**rpl5b, Large ribosomal subunit protein uL18, Danio rerio**

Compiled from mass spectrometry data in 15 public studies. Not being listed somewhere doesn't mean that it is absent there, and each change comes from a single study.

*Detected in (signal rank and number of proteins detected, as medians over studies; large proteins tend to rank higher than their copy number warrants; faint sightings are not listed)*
* gut	no. 25 of 480 (1 study)
* PAC2 cells	no. 170 of 6400 (1 study)
* liver	no. 230 of 5200 (1 study)
* larval trunk	no. 330 of 5700 (1 study)
* larva	no. 180 of 1300 (1 study)
* embryo	no. 290 of 2700 (2 studies, 110 to 460)
* atrium	no. 470 of 5300 (1 study)
* ventricle	no. 520 of 5000 (1 study)
* endothelial cells	no. 370 of 2000 (1 study)
* heart atrium	no. 260 of 830 (1 study)
* eye	no. 530 of 2700 (1 study)
* testis	no. 570 of 1100 (1 study)
* sperm	no. 1200 of 4700 (1 study)
* heart	no. 700 of 1200 (1 study)

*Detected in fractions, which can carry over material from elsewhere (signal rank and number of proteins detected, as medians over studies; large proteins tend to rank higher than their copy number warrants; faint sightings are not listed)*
* lens, cortex	no. 140 of 1600 (1 study)
* lens, nucleus	no. 230 of 1500 (1 study)